# KH domain-containing protein YLL032C (YLL032C) in Saccharomyces cerevisiae

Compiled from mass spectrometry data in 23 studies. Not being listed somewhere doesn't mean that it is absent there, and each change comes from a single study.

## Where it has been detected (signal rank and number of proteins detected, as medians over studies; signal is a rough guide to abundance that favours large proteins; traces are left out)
- cultured cells  no. 2200 of 3900 (18 studies, middle half 1600 to 2500)

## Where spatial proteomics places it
- cytosol  yeast cells

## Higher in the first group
- Saccharomyces cerevisiae BY4741 cells; 2 h glycerol at 37°C vs glucose, wild type: 1.7-fold (n=4)
- whole cells of Saccharomyces cerevisiae strain BY4741; oleate vs glucose as carbon source: 2.1-fold (n=4)

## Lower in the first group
- Saccharomyces cerevisiae chemostat cultures at dilution rate 0.2 per hour; nitrogen limitation (C/N 50) vs carbon limitation: 1.6-fold (n=2)
- clarified lysate of Saccharomyces cerevisiae BY4742 cells from log-phase culture; desiccated and rehydrated soluble fraction vs total lysate: 2.3-fold (n=3)

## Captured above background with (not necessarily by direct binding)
- anti-HA pull-downs from Saccharomyces cerevisiae cell lysates; HA-PUB1 WT pull-down vs background control pull-down: 4.6-fold (n=5)